Pseudomonas aeruginosa ilvE – Branched-chain-amino-acid aminotransferase

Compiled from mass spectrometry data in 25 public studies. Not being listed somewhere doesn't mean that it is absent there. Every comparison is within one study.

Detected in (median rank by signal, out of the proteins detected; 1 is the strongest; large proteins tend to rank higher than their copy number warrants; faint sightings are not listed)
pellicle biofilm  #40 of 1800 (1 study)
cultured cells (Pseudomonas aeruginosa with Pseudomonas phage WCHPA-P1)  #150 of 3400 (1 study)
cultured cells  #200 of 2500 (18 studies, middle half 120 to 240)
cultured cells (Pseudomonas aeruginosa with Pseudomonas phage phiKZ)  #240 of 3000 (2 studies, 130 to 350)
intracellular in epithelial cells (Pseudomonas aeruginosa with Homo sapiens)  #330 of 4200 (1 study)
cultured cells (Pseudomonas aeruginosa with Achromobacter xylosoxidans)  #250 of 840 (1 study)

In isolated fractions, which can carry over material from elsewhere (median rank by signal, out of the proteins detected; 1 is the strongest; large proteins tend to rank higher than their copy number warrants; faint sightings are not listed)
cultured cells, culture medium  #56 of 400 (2 studies, 46 to 65)
cultured cells, soluble fraction  #200 of 2200 (1 study)
cultured cells, extracellular vesicles  #310 of 1800 (1 study)
cultured cells, membranes  #480 of 3600 (1 study)

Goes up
Pseudomonas aeruginosa PA14 cultures | SsoPox W263I lactonase vs inactive SsoPox 5A8 | 5.8-fold (n=4)
Pseudomonas aeruginosa PA14 cultures | SsoPox W263I plus GcL lactonases vs inactive SsoPox 5A8 | 5.4-fold (n=4)

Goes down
Pseudomonas aeruginosa clinical isolate LESB58 grown in cation-adjusted Mueller-Hinton broth | carbenicillin (4 h) vs untreated 4 h control | 1.6-fold (n=4)

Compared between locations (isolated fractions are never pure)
Pseudomonas aeruginosa UCBPP-PA14 cells grown in minimal medium | polyphosphate granule-enriched pellet vs whole cell lysate | quantified only in Whole lysate (n=2)